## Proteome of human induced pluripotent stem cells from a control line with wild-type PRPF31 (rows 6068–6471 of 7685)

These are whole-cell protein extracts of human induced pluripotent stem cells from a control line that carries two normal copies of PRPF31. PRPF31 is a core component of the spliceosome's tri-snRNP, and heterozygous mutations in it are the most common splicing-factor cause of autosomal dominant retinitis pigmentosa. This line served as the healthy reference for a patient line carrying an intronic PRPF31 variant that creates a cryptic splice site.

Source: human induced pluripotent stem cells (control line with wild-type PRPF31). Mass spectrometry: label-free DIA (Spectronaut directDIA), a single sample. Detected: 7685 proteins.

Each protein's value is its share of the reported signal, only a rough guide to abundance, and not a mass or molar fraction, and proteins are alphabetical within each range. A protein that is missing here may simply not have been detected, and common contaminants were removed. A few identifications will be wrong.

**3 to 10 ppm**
AAGAB
ABHD14B
ABHD5
ABL2
ACOX3
ACTMAP
ACVR1
ACVR2B
ACYP2
ADGRG2
ADGRL1
AEBP2
AGGF1
AIRIM
AK5
AKR1C3
ALDH1L2
ALG10/ALG10B
ALKBH1
ALKBH8
AMBRA1
ANGEL1
ANKRD16
ANKRD26
AP4B1
AP4M1
AP5B1
APBB2
APC
ARFGEF2
ARFRP1
ARHGAP18
ARHGEF10L
ARMCX4
ARPIN
ARRB1
ARRDC1
ARSK
ARSL
ASB3
ASXL2
ATF6
ATG4C
ATL1
B3GALT5
BAP1
BCL9L
BICRA
BLOC1S2
BLOC1S3
BLOC1S6
BMP2K
BMPR1A
BRSK2
BTD
BTN2A1
C2CD4C
C2orf69
C7orf25
CABIN1
CALCOCO2
CAMK1
CAMK4
CAMKK2
CAPN15
CARD11
CARD19
CARMIL2
CASP2
CCDC14
CCDC174
CCDC77
CCDC91
CCN2
CCNL1
CDK14
CDK8
CDO1
CENPI
CEP350
CGAS
CHPF2
CIAO3
CLCN3
CLK3
CNKSR2
COMMD7
CRADD
CSNK1G2
CSPG4
CTIF
CTSA
CTSH
CYB5R4
CYBC1
CYRIA
DENND1A
DHRSX
DLG5
DNAJC5
DNAL1
DNTTIP1
DOCK4
DPY19L1
DSE
DTX2
DTX3L
DUSP3
EDEM3
EGFL7
EGFR
ELK1
EPHA7
EPHX3
EPS8L2
ERCC1
ERCC4
ERCC6
ERICH5
FADS3
FAM222B
FAM83H
FBXO11
FBXO38
FBXO42
FBXO45
FBXO46
FBXO5
FEM1B
FERMT1
FEZ2
FIGNL1
FIZ1
FN1
FOXN3
FUNDC1
GABPB1
GALK2
GALNS
GCAT
GCHFR
GDAP1L1
GDPD1
GLI2
GLTP
GNPTG
GPAM
GPCPD1
GPD1L
GRHL2
GSTM3
GSTM4
HDAC4
HDAC8
HLA-DRB1
HPS5
HRAS
HSPBAP1
ICA1
IFI30
IKZF5
ITGA1
JAK1
JMY
KANK2
KAT5
KATNAL1
KBTBD11
KIF13A
KIF3B
KIRREL1
KLHDC3
KLHL22
KLHL3
KLHL42
KLHL9
KLRG2
KPNA5
LARGE2
LCMT2
LDLRAP1
LIMK1
LIPE
LMBR1
LRCH1
LRIF1
LRIG2
LRR1
MAP3K20
MAPK6
MAT1A
MBOAT1
MCM10
MCM8
MED10
MED25
MED9
METTL26
MIER3
MIF4GD
MME
MMS22L
MND1
MOCS2
MPP7
MPV17L2
MREG
MSRB2
MTERF1
MTMR10
MTRF1
MTRR
MYCBP2
MYSM1
NAAA
NCEH1
NDN
NDRG4
NFKB1
NLRX1
NME6
NMNAT1
NMT2
NPAT
NPEPL1
NR2C2
NSMAF
OXNAD1
P4HA2
PACSIN1
PALM
PCDH11X/PCDH11Y
PCDHB2
PDE4DIP
PDPN
PEG10
PEX12
PHF1
PHF20
PHKA1
PIGO
PIGQ
PITPNM1
PLA2G15
PLBD1
PLCD1
PLEKHA8P1/PLEKHA8
PLPPR3
PLXDC2
PMS2
POLI
PPL
PPM1E
PRELID1
PREX2
PRKAB2
PRKCA
PSEN2
PSMB8
PSMG4
PTCD2
PTER
PTPRA
PTRH1
PWWP3A
PXMP4
R3HCC1L
R3HDM1
RAB11FIP5
RAB20
RAD54L
RAPGEF2
RASSF3
RC3H1
RCOR3
REEP2
REEP4
REL
RER1
RETSAT
RHOA
RHOF
RIGI
RIMS4
RING1
RLIM
RND3
RP9
RSAD1
SAP30L
SARM1
SASS6
SAT2
SATB2
SAV1
SBF1
SBF2
SCNM1
SCYL3
SDHAF2
SEC11C
SEMA6B
SERPINI1
SESN2
SEZ6L2
SGSH
SHARPIN
SHFL
SHKBP1
SHPRH
SIMC1
SIX4
SLAIN1
SLC25A14
SLC25A32
SLC25A46
SLC26A2
SLC30A5
SLC7A2
SLC9A7
SMIM8
SNAP47
SNAPC4
SNRNP48
SNX14
SNX7
SPATA20
SREBF2
SREK1
SSH3
STIM2
STK35
STON1
STX10
SUPT7L
TADA3
TAF1A
TANC1
TANGO6
TARBP1
TBCEL
TCEAL2
TEAD3
TENT2
THEMIS2
THTPA
TIAM1
TIMM17A
TMEM132A
TMEM30B
TMEM68
TMT1B
TNK1
TNS3
TPST2
TRIM44
TRIM5
TRIM59
TROAP
TRPT1
TSC1
TSPAN9
TTC33
TTL
TTPAL
TWNK
TWSG1
TYSND1
UGGT2
ULK3
UQCC4
USP3
USP54
USP6NL
UTP23
VAMP4
VANGL1
VEZT
VPS26C
WASHC2A
WDR81
WRAP73
YBEY
ZBED5
ZBTB17
ZBTB44
ZC3H10
ZDHHC5
ZFYVE16
ZHX3
ZMIZ2
ZNF195
ZNF254
ZNF268
ZNF670
ZNF691
ZNF770
ZNF777
ZNF791
ZNRF1
ZSCAN21
ZSWIM8
ZYG11B
ZZEF1